Epc1 Enhancer of polycomb homolog 1, Mus musculus

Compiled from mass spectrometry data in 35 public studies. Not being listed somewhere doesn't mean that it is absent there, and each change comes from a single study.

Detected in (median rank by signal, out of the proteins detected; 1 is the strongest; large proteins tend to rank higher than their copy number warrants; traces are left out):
* spinal cord macrophages	no. 1900 of 8400 (1 study)
* embryonic cerebral cortex	no. 2400 of 5300 (1 study)
* B cells	no. 2900 of 7000 (2 studies, 2800 to 3000)
* pancreas	no. 3100 of 7900 (1 study)
* mast cells	no. 3200 of 6600 (1 study)
* naive CD4+ T cells	no. 2600 of 4500 (1 study)
* CD4+ T cells	no. 3400 of 7200 (2 studies, 2300 to 4500)
* cortical neurons	no. 4200 of 8600 (1 study)
* T cells	no. 3800 of 6100 (1 study)
* colon	no. 4600 of 8800 (1 study)
* embryonic fibroblasts	no. 4500 of 7700 (1 study)
* embryo head	no. 4700 of 7400 (1 study)
* activated B cells	no. 4800 of 7800 (2 studies, 4600 to 5100)
* Th2 cells	no. 4700 of 7200 (1 study)
* CD8+ T cells	no. 4700 of 6800 (4 studies, 1000 to 5400)
* anterior presomitic mesoderm	no. 5100 of 7800 (1 study)
* thymus	no. 5200 of 7900 (2 studies, 5100 to 5300)
* somites	no. 5200 of 7800 (1 study)
* blood progenitor cells	no. 5600 of 8300 (1 study)
* posterior presomitic mesoderm	no. 5400 of 7800 (1 study)

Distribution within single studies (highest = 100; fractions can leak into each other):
* fractions of neural stem cells: nucleus 100, whole 23, cytosol 17

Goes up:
* Myc knockout vs control, in splenic follicular B cells from mice, sorted and activated in culture with anti-IgM and IL-4 for 24 h: 1.6-fold (n=3)
* midostaurin (100 nM, 24 h) vs untreated, in subcellular fractions of mouse Ba/F3 cells expressing FLT3-ITD in the juxtamembrane domain: 1.8-fold (n=3)
* wild-type C. rodentium-attached cells (6 dpi) vs uninfected, in EpCAM+ colonic epithelial cells sorted from distal colon of C57BL/6 mice: 2.2-fold (n=3)
* CRM12 C. rodentium-attached cells (6 dpi) vs uninfected, in EpCAM+ colonic epithelial cells sorted from distal colon of C57BL/6 mice: 2.3-fold (n=3)
* CYLD-deficient vs wild-type, day 4 of reprogramming, in mouse embryonic fibroblasts and early iPSC colonies during reprogramming with Yamanaka factors: 2-fold (n=3)
* wild-type Citrobacter rodentium infection vs uninfected, in intestinal epithelial cells isolated from the colon of mice: 1.4-fold (n=2)

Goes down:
* LPS and IL-4 (24 h) vs naive, in CD19+ B cells sorted from lymph nodes of adult C57BL/6 mice: 1.5-fold (n=3)
* TLR9 ligand added vs none, in wild-type B cells stimulated with anti-IgM and anti-CD40, in splenic CD23+ B cells from mice, purified and stimulated in vitro: 1.5-fold (n=4)
* TLR9 ligand added vs none, in Rock1 knockout B cells stimulated with anti-IgM and anti-CD40, in splenic CD23+ B cells from mice, purified and stimulated in vitro: 1.6-fold (n=4)
* anti-CD40 (40 h) vs naive, in B cells purified from lymph nodes of adult C57BL/6 mice: 1.8-fold (n=3)
* anti-CD40 + IL-4 (40 h) vs naive, in B cells purified from lymph nodes of adult C57BL/6 mice: 2.2-fold (n=3)
* anti-IgM (40 h) vs naive, in B cells purified from lymph nodes of adult C57BL/6 mice: 2.9-fold (n=3)
* anti-IgM + anti-CD40 (40 h) vs naive, in B cells purified from lymph nodes of adult C57BL/6 mice: 2.9-fold (n=3); this study has 2 more such comparisons
* CD3/CD28 stimulation for 48 h vs not stimulated, Foxk1 knockout, in CD8+ T cells from wild-type mice: 2.2-fold (n=4)
* 4F mini-oocytes (day 21) vs in vivo fully grown oocytes, in oocyte-like cells (mini-oocytes) induced in culture from mouse embryonic stem cells vs fully grown oocytes collected from ovaries of mice: 3.3-fold (n=3)
* 8F mini-oocytes (day 21) vs in vivo fully grown oocytes, in oocyte-like cells (mini-oocytes) induced in culture from mouse embryonic stem cells vs fully grown oocytes collected from ovaries of mice: 2.6-fold (n=3)
* round spermatids vs late diplotene spermatocytes, in sorted male germ cells from mouse testis: 1.6-fold (n=3)

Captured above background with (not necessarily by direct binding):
* CBX7-TAF3 dual reader-BASU pull-down vs nuclear BASU alone, in streptavidin pull-downs of nuclear lysates from mouse embryonic stem cells expressing BASU-tagged constructs: 3.3-fold (n=4)
* TAF3 reader-BASU pull-down vs nuclear BASU alone, in streptavidin pull-downs of nuclear lysates from mouse embryonic stem cells expressing BASU-tagged constructs: 6.7-fold (n=4)
* flow-sorted mitotic chromosomes vs mitotic lysate pellet, in mitotic lysate pellet of metaphase-arrested mouse E14Tg2a embryonic stem cells: 5.6-fold (n=3)
* BIN1 isoform 1-TurboID vs cytosolic TurboID proximity labeling, in streptavidin pull-downs of TurboID-biotinylated proteins from mouse N2a neuroblastoma cells stably expressing TurboID, labelled with 50 µM biotin for 30 min: 4-fold (n=3)

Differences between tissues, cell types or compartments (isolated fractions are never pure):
* nucleus vs whole cell input, in mouse neural stem cells: 4.3-fold higher (n=4)
* nucleus vs cytosol, in mouse neural stem cells: 5.8-fold higher (n=4)

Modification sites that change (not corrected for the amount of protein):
* S534 phosphorylation (Q8C9X6): MEK inhibitor vs DMSO, in mouse Ba/F3 pro-B cells expressing JAK2 V617F: quantified only in MEK inhibitor (n=4)
* T532 phosphorylation (Q8C9X6): Ybx1 shRNA knockdown vs non-targeting shRNA, in mouse Ba/F3 pro-B cells expressing JAK2 V617F: 1.6-fold higher (n=4)